Neurospora crassa sec31 – Protein transport protein sec31

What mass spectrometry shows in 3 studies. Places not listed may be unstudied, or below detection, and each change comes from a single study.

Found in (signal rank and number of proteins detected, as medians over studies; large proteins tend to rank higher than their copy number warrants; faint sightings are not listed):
* conidia | rank 120 of 3600 (1 study)
* mycelium | rank 190 of 3600 (1 study)
* cultured cells | rank 410 of 3200 (2 studies, 390 to 440)